## FACT complex subunit (Supt16) in Mus musculus

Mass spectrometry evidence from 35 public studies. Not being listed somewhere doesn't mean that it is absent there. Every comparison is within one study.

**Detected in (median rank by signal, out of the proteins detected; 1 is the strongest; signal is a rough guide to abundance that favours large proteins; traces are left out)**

- MH22a cells [no. 120 of 6300 (1 study)]
- N9 microglia [no. 140 of 6300 (1 study)]
- NSC-34 cells [no. 140 of 6300 (1 study)]
- B cells [no. 160 of 7500 (1 study)]
- Th17 cells [no. 180 of 6000 (1 study)]
- anterior presomitic mesoderm [no. 290 of 7500 (1 study)]
- posterior presomitic mesoderm [no. 290 of 7400 (1 study)]
- somites [no. 290 of 7500 (1 study)]
- ML-1 cells [no. 290 of 7000 (1 study)]
- fibroblasts [no. 310 of 7900 (1 study)]
- Th2 cells [no. 340 of 7100 (1 study)]
- pluripotent stem cells [no. 420 of 7000 (1 study)]
- lineage-negative bone marrow cells [no. 320 of 4000 (1 study)]
- cortical astrocytes [no. 550 of 6500 (1 study)]
- KP-1 cells [no. 440 of 3600 (1 study)]
- pancreatic epithelial cells [no. 700 of 5400 (1 study)]
- oocytes [no. 600 of 3700 (2 studies, 210 to 980)]
- IMG microglial cells [no. 870 of 7300 (1 study)]
- AML12 cells [no. 660 of 4100 (1 study)]
- blood basophils [no. 660 of 3700 (1 study)]
- alveolar type 2 cells [no. 810 of 3700 (1 study)]
- KPK cells [no. 850 of 3700 (1 study)]
- thalamus [no. 1800 of 8800 (1 study)]
- blood myeloid cells [no. 1500 of 6000 (1 study)]
- intestine [no. 1600 of 6200 (2 studies, 900 to 2200)]
- thoracic aorta [no. 2000 of 7900 (1 study)]
- pancreatic cancer cells [no. 2500 of 7100 (1 study)]
- olfactory bulb [no. 1700 of 2800 (1 study)]
- stomach [no. 2800 of 7700 (1 study)]

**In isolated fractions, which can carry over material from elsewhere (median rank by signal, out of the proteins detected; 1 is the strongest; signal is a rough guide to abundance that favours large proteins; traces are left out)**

- embryonic stem cells, nucleus [no. 140 of 3100 (1 study)]
- forebrain excitatory neurons, nucleus [no. 190 of 2100 (1 study)]
- pluripotent stem cells, chromatin [no. 560 of 5600 (1 study)]
- pancreas, soluble fraction [no. 480 of 4000 (1 study)]
- bone marrow-derived dendritic cells, phagosomes [no. 420 of 2300 (1 study)]
- liver, extracellular matrix [no. 690 of 2800 (1 study)]
- MH-S cells, extracellular vesicles [no. 900 of 4300 (1 study)]
- brain microvessels, microvascular fragments [no. 2100 of 9100 (1 study)]

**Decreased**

- Slc33a1 knockout with empty vector vs Slc33a1 cDNA add-back — Slc33a1 knockout KPK mouse lung cancer cells — 1.4-fold (n=3)
- postnatal day 5 vs day 2 — oocytes isolated from mouse ovaries — 2-fold (n=6)

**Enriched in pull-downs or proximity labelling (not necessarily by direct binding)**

- EGFP-Fis1 pull-down vs EGFP-OMP25 pull-down — anti-GFP pull-downs from mouse fibroblasts expressing EGFP-tagged bait — 3.6-fold (n=3)

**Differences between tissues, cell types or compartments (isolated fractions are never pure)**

- liver vs brain — Mus musculus — 1.3-fold higher (n=2)

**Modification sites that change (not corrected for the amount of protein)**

- S982 phosphorylation (G3X956): 72 h of epiblast-like cell induction vs untreated — mouse embryonic stem cells (E14TG2a) differentiated towards epiblast-like cells — 6-fold higher (n=4)
- S986 phosphorylation (G3X956): 72 h of epiblast-like cell induction vs untreated — mouse embryonic stem cells (E14TG2a) differentiated towards epiblast-like cells — 2.9-fold higher (n=4)